**Small ribosomal subunit protein mS39 (PTCD3) in Homo sapiens (entries 1 to 270 of 811)**

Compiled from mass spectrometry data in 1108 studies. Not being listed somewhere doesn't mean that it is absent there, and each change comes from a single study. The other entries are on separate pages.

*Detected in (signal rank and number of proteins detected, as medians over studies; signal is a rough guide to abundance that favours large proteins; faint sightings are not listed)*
small airway	#110 of 2600 (1 study)
colon cancer cells	#360 of 6100 (1 study)
MUTZ-3 cells	#340 of 4200 (1 study)
prostate tumor orthograft (Homo sapiens with Mus musculus)	#410 of 3000 (1 study)
KYSE-270 cells	#720 of 8300 (1 study)
HBLAK cells	#400 of 2400 (1 study)
N/TERT-1 keratinocytes	#690 of 6900 (1 study)
proximal tubular epithelial cells	#680 of 6400 (1 study)
exocrine pancreas parenchyma	#660 of 5900 (1 study)
patient-derived tumoroids	#750 of 6600 (1 study)
bladder cancer cell lines	#680 of 4900 (1 study)
OV231 cells	#860 of 7200 (1 study)
SNU-C5 cells (Homo sapiens with Escherichia coli)	#970 of 9100 (1 study)
OCI-Ly1 cells	#910 of 7900 (1 study)
SU.86.86 cells	#940 of 7900 (1 study)
SW1990 cells	#880 of 7000 (1 study)
MCF7 and T47D cells	#910 of 7400 (1 study)
cultured breast cell line	#920 of 6900 (1 study)
SNU-C5 cells	#1000 of 8000 (1 study)
GSC456 glioblastoma stem cells	#950 of 7000 (1 study)
kidney tubulointerstitium	#960 of 6800 (1 study)
LS1034 cells	#1100 of 7900 (1 study)
Huh7 cells (Homo sapiens with MERS coronavirus)	#1000 of 6900 (1 study)
NCI-H23 cells	#900 of 5400 (2 studies, 500 to 1300)
pancreatic cancer cells	#980 of 6300 (3 studies, 890 to 1400)
stem cell-derived cerebral organoids	#930 of 5600 (1 study)
giant cell tumor of bone cells	#1100 of 7000 (1 study)
A549 cells (Homo sapiens with Human adenovirus C serotype 5)	#960 of 5600 (1 study)
LS180 cells	#1300 of 11000 (1 study)
iPSC-derived cardiomyocytes	#1000 of 6000 (7 studies, 840 to 2000)
PEO1 cells	#1000 of 6300 (1 study)
VM-Cub-1 cells	#640 of 2400 (1 study)
HSC-6 cells	#750 of 3200 (1 study)
KM12 cells	#990 of 5500 (2 studies, 820 to 1200)
KCNR cells	#1300 of 8700 (1 study)
PLB-985 cells	#1100 of 5900 (1 study)
MDA-MB-231-LM2 cells	#1000 of 5600 (1 study)
SEM cells	#1300 of 8100 (1 study)
Flp-In T-REx 293 cells	#1300 of 8300 (1 study)
SIG-M5 cells	#1100 of 5800 (1 study)
limbal epithelial stem cells	#930 of 4100 (1 study)
BT12 cells	#710 of 2400 (1 study)
TEX cells	#1200 of 6800 (1 study)
SCC-25 cells	#840 of 3300 (1 study)
ovarian clear cell carcinoma cells	#1200 of 6100 (1 study)
VL-17A cells	#1200 of 6100 (1 study)
osteosarcoma cells	#1300 of 7100 (1 study)
iPSC-derived cardiac cells	#1200 of 6800 (1 study)
Mast97 cells	#1400 of 8700 (1 study)
SW1463 cells	#1400 of 8600 (1 study)
TT cells	#1400 of 8100 (1 study)
Huh7 cells (Homo sapiens with SARS coronavirus)	#1200 of 6500 (1 study)
induced hepatocytes	#1200 of 5900 (1 study)
brain organoids (Homo sapiens with Oropouche virus)	#1100 of 5200 (1 study)
head and neck squamous cell carcinoma tumor	#1500 of 9200 (1 study)
pericytes	#1200 of 6500 (1 study)
NALM-6 cells	#1400 of 8100 (1 study)
BE(2)-C cells	#1300 of 7400 (1 study)
MEL202 R625G-DEG cells	#1400 of 7900 (1 study)
MAST109 cells	#1500 of 8700 (1 study)
1321N1 cells	#1600 of 11000 (1 study)
PSN1 cells	#1500 of 8900 (1 study)
KG-1 cells	#1200 of 6000 (1 study)
JJN-3 cells	#1500 of 8400 (1 study)
H1299 cells	#1400 of 7300 (3 studies, 1300 to 1500)
HL-60 cells	#1200 of 5400 (5 studies, 780 to 1500)
cultured cancer cells	#1500 of 8300 (1 study)
1BR3-hTERT cells	#1400 of 7400 (1 study)
heart left ventricle	#1000 of 4300 (4 studies, 880 to 1300)
gastric cancer cell lines	#1400 of 7500 (1 study)
CD4+ T cells	#1400 of 7700 (2 studies, 920 to 1900)
293T cells (Homo sapiens with Severe acute respiratory syndrome coronavirus 2)	#1400 of 7600 (1 study)
cervical squamous cell carcinoma cells	#1300 of 6300 (1 study)
A549 cells (Homo sapiens with Influenza A virus)	#1400 of 7100 (4 studies, 980 to 2100)
colon organoids	#1200 of 5400 (2 studies, 800 to 1600)
HFFF-TERT fibroblasts (Homo sapiens with human cytomegalovirus)	#1200 of 5800 (1 study)
SD-1 cells	#1200 of 5700 (1 study)
A549-hACE2 cells	#1400 of 6700 (1 study)
OV81.2 cells	#1400 of 7200 (1 study)
UM-UC-3 cells	#1100 of 4100 (2 studies, 570 to 1600)
dermal microvascular endothelial cells	#1400 of 6700 (2 studies, 900 to 1800)
UPMD2 cells	#940 of 3200 (1 study)
lymphoma cell lines	#1600 of 9100 (1 study)
A673 cells	#1300 of 5900 (2 studies, 870 to 1700)
T-REx-293 cells	#1400 of 7100 (2 studies, 1400 to 1500)
A549-hACE2 cells (Homo sapiens with Severe acute respiratory syndrome coronavirus 2)	#1400 of 6700 (1 study)
ME-1 cells	#1300 of 5800 (1 study)
D283 Med cells	#1600 of 9600 (1 study)
OCI-AML5 cells	#1300 of 5900 (1 study)
RT-112 cells	#860 of 2600 (1 study)
THP-1 macrophages (Homo sapiens with Vaccinia virus)	#1400 of 7200 (1 study)
293T cells	#1200 of 5400 (2 studies, 1100 to 1400)
BT-20 cells	#1300 of 6000 (2 studies, 1000 to 1600)
ML-2 cells	#1300 of 5800 (1 study)
NB1 cells	#1600 of 8300 (2 studies, 810 to 2300)
CD4+ CAR-T cells	#1200 of 5100 (1 study)
HepG2 cells	#1300 of 5800 (21 studies, middle half 710 to 1700)
differentiated neural progenitor cells	#1300 of 5900 (1 study)
PNT1A cells	#1300 of 5300 (1 study)
bone marrow mesenchymal stem cells	#1300 of 5500 (2 studies, 1200 to 1400)
HCT116 cells	#1300 of 5400 (32 studies, middle half 1100 to 1500)
EOL-1 cells	#1300 of 5900 (1 study)
cardiac microtissue	#1000 of 3300 (1 study)
OECM-1 cells	#1400 of 6700 (1 study)
HEK293A cells	#1200 of 4400 (1 study)
pericytes (Homo sapiens with Severe acute respiratory syndrome coronavirus 2)	#1400 of 6500 (1 study)
KG-1a cells	#1400 of 6000 (1 study)
myospheres	#880 of 2500 (1 study)
Merkel cell carcinoma xenograft tumor (Homo sapiens with Mus musculus)	#1800 of 11000 (1 study)
Huh7 cells	#1500 of 7300 (10 studies, middle half 1200 to 2000)
T2 cells	#1200 of 4700 (1 study)
T24 cells	#1400 of 5700 (3 studies, 1300 to 2600)
MEG-01 cells	#1600 of 7300 (2 studies)
vertebra bone marrow	#1300 of 5400 (1 study)
pericytes (Homo sapiens with Human immunodeficiency virus 1 with Severe acute respiratory syndrome coronavirus 2)	#1500 of 6500 (1 study)
LUHMES cells	#1300 of 4700 (2 studies, 1200 to 1300)
Expi293F cells	#1100 of 3400 (1 study)
enteroids	#1500 of 6300 (1 study)
intestinal epithelial cell monolayers	#1400 of 5500 (1 study)
left atrium	#1300 of 5300 (1 study)
LNCaP cells	#1400 of 6000 (7 studies, 570 to 2300)
osteoblasts	#1600 of 7100 (1 study)
RKO cells	#1400 of 5600 (8 studies, middle half 1300 to 1600)
KM12C cells	#1500 of 6800 (1 study)
iPSC-derived neuronal cells	#1600 of 7600 (1 study)
urothelial tumoroids	#1200 of 3800 (1 study)
prostate cancer cells	#1300 of 4500 (4 studies, 540 to 1800)
HEK293T cells	#1400 of 5600 (40 studies, middle half 1200 to 1800)
HEK293 cells	#1400 of 5900 (48 studies, middle half 1200 to 1900)
astrocytes	#1400 of 5600 (1 study)
right atrium	#1400 of 5200 (2 studies, 1300 to 1400)
AsPC-1 cells	#1400 of 5300 (2 studies, 1100 to 1700)
MOLM-13 cells	#1300 of 4800 (4 studies, 1200 to 1900)
cancer cell lines	#1600 of 6900 (2 studies, 1100 to 2100)
TIG-3 cells	#1500 of 6700 (1 study)
A549-ACE2 cells (Homo sapiens with Severe acute respiratory syndrome coronavirus 2)	#1400 of 5700 (3 studies, 1200 to 2000)
astrocytes (Homo sapiens with Human immunodeficiency virus 1 with Severe acute respiratory syndrome coronavirus 2)	#1400 of 5600 (1 study)
HEL92.1.7 cells	#1400 of 5800 (1 study)
CHME3 cells	#1200 of 3800 (1 study)
HepAD38 cells	#1300 of 4400 (1 study)
RH36 cells	#1200 of 4300 (1 study)
92-1 cells	#1000 of 2900 (1 study)
fibroblasts (Homo sapiens with Human betaherpesvirus 5)	#1600 of 6900 (1 study)
UPMM3 cells	#1100 of 3200 (1 study)
K562 cells	#1500 of 6000 (22 studies, middle half 1400 to 1800)
liver sinusoidal endothelial cells	#1600 of 6800 (1 study)
Huh1 cells	#1500 of 5900 (2 studies, 1000 to 1900)
embryonic stem cells	#1600 of 7100 (6 studies, 810 to 2100)
lymphoblastoid cells	#1200 of 3600 (2 studies, 760 to 1600)
GAMG cells	#1600 of 7000 (2 studies, 1600 to 1700)
SK-N-BE(2) cells	#1600 of 6600 (2 studies, 1500 to 1700)
A549-ACE2 cells	#1500 of 5700 (3 studies, 1100 to 2200)
SKM-1 cells	#1500 of 6000 (1 study)
MDA-MB-435 cells	#890 of 2000 (1 study)
CHP-212 cells	#860 of 1900 (1 study)
HT-29 cells	#1700 of 7100 (6 studies, 870 to 2300)
HEK293 Flp-In cells	#1800 of 8400 (1 study)
PL-21 cells	#1500 of 5700 (1 study)
KM12SM cells	#1600 of 6700 (1 study)
UPMM2 cells	#1100 of 3000 (1 study)
heart	#1200 of 3500 (4 studies, 1100 to 2000)
iPSC-derived neural cells	#1800 of 8300 (1 study)
K029A cells	#1600 of 6300 (1 study)
OCI-AML2 cells	#1500 of 5200 (2 studies, 1400 to 1500)
induced pluripotent stem cells	#1700 of 7300 (17 studies, middle half 1400 to 2000)
HMC3 cells	#1800 of 8100 (2 studies, 1700 to 1900)
SK-MEL-28 cells	#1700 of 7000 (2 studies, 1600 to 1800)
H441 cells	#1800 of 7600 (3 studies, 860 to 1900)
T-ALL cells	#1700 of 7500 (1 study)
gingival epithelial cells	#680 of 1100 (1 study)
astrocytes (Homo sapiens with Severe acute respiratory syndrome coronavirus 2)	#1500 of 5600 (1 study)
SH-SY5Y cells	#1800 of 7500 (13 studies, middle half 1500 to 1900)
right ventricle myocardium	#1000 of 2600 (1 study)
RC-K8 cells	#1800 of 7800 (1 study)
acute myeloid leukemia cells	#1300 of 4300 (1 study)
WM239A cells	#1700 of 7200 (1 study)
MRC-5 cells	#1600 of 5900 (1 study)
A549 cells	#1600 of 6300 (26 studies, middle half 1500 to 1900)
peripheral blood leukemia cells	#1500 of 5600 (3 studies, 1500 to 1900)
MDA-MB-468 cells	#1500 of 5600 (5 studies, 900 to 2100)
HSMM-C3 cells	#1300 of 4100 (1 study)
iPSC-derived myoblasts	#1600 of 5700 (1 study)
SW620 cells	#1700 of 6500 (5 studies, 1200 to 2100)
A431 cells	#1800 of 7900 (3 studies, 750 to 2000)
A549 cells (Homo sapiens with Simian adenovirus Y25 with Severe acute respiratory syndrome coronavirus 2)	#1700 of 6400 (1 study)
A2780 cells	#1800 of 7300 (3 studies, 1500 to 1900)
PC-3 cells	#1600 of 5800 (10 studies, middle half 1400 to 2400)
LNCaP AI cells	#1700 of 6700 (1 study)
HMy2.C1R cells	#1800 of 7700 (1 study)
glioma stem cells	#1800 of 7000 (3 studies, 1700 to 3400)
MRC-5 cells (Homo sapiens with Simian adenovirus Y25 with Severe acute respiratory syndrome coronavirus 2)	#1600 of 5900 (1 study)
pelvis bone marrow	#1500 of 5500 (1 study)
Caco-2 cells (Homo sapiens with Severe acute respiratory syndrome coronavirus 2)	#1500 of 5100 (4 studies, 1000 to 2100)
OE19 cells	#1200 of 3200 (1 study)
tumor pericytes	#1600 of 5600 (1 study)
U-87 MG cells	#1500 of 5200 (4 studies, 1000 to 2000)
HFFF-TERT fibroblasts (Homo sapiens with Human betaherpesvirus 5)	#1800 of 7000 (2 studies, 1500 to 2000)
SW480 and SW620 cells	#1300 of 3700 (1 study)
valve interstitial cells	#1800 of 7600 (1 study)
COR-L24 cells	#1900 of 8500 (1 study)
induced neurons	#1700 of 6700 (4 studies, 1200 to 2100)
NCI-H660 cells	#2100 of 9500 (1 study)
iPSC-derived microglia	#1700 of 6700 (2 studies)
RD cells	#1900 of 7700 (2 studies, 1400 to 2300)
hESC-derived organoids	#1800 of 7200 (1 study)
LS174T cells	#1500 of 4700 (2 studies, 1400 to 1500)
kidney tubular epithelial cells	#2000 of 9200 (1 study)
Caco-2 cells	#1600 of 5200 (5 studies, 900 to 2500)
peripheral blood AML blasts	#1600 of 5500 (1 study)
GP2d cells	#1700 of 6200 (1 study)
colon goblet cells	#1800 of 6800 (1 study)
NB4 cells	#1500 of 4900 (2 studies, 1300 to 1700)
BLM cells	#1900 of 7700 (1 study)
urothelial tumor cells	#1300 of 3700 (1 study)
SW1710 cells	#1100 of 2500 (1 study)
MCF10A cells	#1600 of 5600 (9 studies, middle half 1200 to 1700)
endothelial cells	#1400 of 4300 (1 study)
colorectal cancer organoids	#1700 of 6300 (2 studies, 1400 to 2100)
skin tumor	#1800 of 6500 (1 study)
MOLT-4 cells	#1600 of 5600 (2 studies)
OVCAR-3 cells	#2000 of 8700 (2 studies, 1200 to 2900)
IMR-90 cells	#1900 of 7500 (1 study)
RS4;11 cells	#1700 of 5800 (1 study)
SET-2 cells	#1700 of 5900 (1 study)
SW480 cells	#1800 of 6700 (8 studies, middle half 1700 to 2000)
WaGa cells (Homo sapiens with Merkel cell polyomavirus)	#1400 of 4200 (1 study)
SK-N-BE(2) cells (Homo sapiens with Human alphaherpesvirus 3)	#1700 of 5600 (1 study)
22Rv1 cells	#1700 of 5600 (6 studies, 1200 to 2800)
U2OS cells	#1500 of 4800 (20 studies, middle half 1300 to 2100)
glioblastoma cells	#1800 of 6400 (5 studies, 1500 to 3400)
Calu-3 cells	#1900 of 7400 (2 studies, 1400 to 2400)
H4 cells	#1600 of 5100 (1 study)
left ventricle myocardium	#1200 of 2700 (2 studies, 1100 to 1300)
urothelial cells (Homo sapiens with BK polyomavirus)	#1900 of 7500 (1 study)
SCC13 cells	#1500 of 4400 (1 study)
iPSC-derived cardioids	#1500 of 4600 (1 study)
OKF6/TERT1 cells	#1500 of 4100 (1 study)
MelJuSo cells	#1600 of 5000 (2 studies, 1500 to 1700)
left atrial appendage	#1100 of 2200 (1 study)
THP-1 cells	#1700 of 5500 (14 studies, middle half 1300 to 2100)
CuFi-5 cells	#1400 of 3700 (1 study)
iPSC-derived astrocytes	#1900 of 6800 (4 studies, 880 to 2500)
MCF-7 cells	#1600 of 5000 (27 studies, middle half 1200 to 1700)
MIA PaCa-2 cells	#1800 of 6100 (9 studies, middle half 1600 to 2400)
organotypic epidermis	#1900 of 6700 (1 study)
A431/CCKBR cells	#1400 of 3500 (1 study)
urothelial cells	#2000 of 7500 (1 study)
Ewing sarcoma xenograft tumors (Homo sapiens with Mus musculus)	#1700 of 5600 (1 study)
SaOS-2 cells	#1700 of 5400 (2 studies, 1500 to 1900)
EGI-1 cells	#1800 of 5800 (1 study)
Jurkat cells	#1900 of 6500 (15 studies, middle half 1600 to 2000)
H292 cells	#940 of 1700 (1 study)
HFF-1 cells (Homo sapiens with Human betaherpesvirus 5)	#1600 of 5100 (1 study)
B-ALL cells	#990 of 1800 (1 study)
cardiac organoids	#1700 of 5200 (2 studies, 1400 to 1900)
Calu-3 cells (Homo sapiens with Severe acute respiratory syndrome coronavirus 2)	#2000 of 7400 (4 studies, 1400 to 2400)
cancer-associated fibroblasts	#1900 of 6700 (2 studies, 1500 to 2300)
IMR-32 cells	#1300 of 3200 (1 study)
KM12L4a cells	#1800 of 5600 (1 study)
cultured adipocytes	#1800 of 6000 (1 study)
iPS cells	#1400 of 3800 (4 studies, 1200 to 2300)
occipital artery	#1500 of 4200 (1 study)
SiHa cells (Homo sapiens with Human papillomavirus type 16)	#1500 of 3900 (1 study)
BT-474 cells	#1800 of 5800 (4 studies, 710 to 2000)
H1688 cells	#1100 of 2200 (1 study)
MNT-1 cells	#1800 of 5800 (2 studies, 1300 to 2200)
trophectoderm-like cells	#2200 of 8600 (1 study)
fibroblasts (Homo sapiens with human cytomegalovirus)	#1900 of 6600 (1 study)
left ventricle	#1700 of 5000 (5 studies, 1200 to 2400)
MO3.13 cells	#1300 of 3200 (1 study)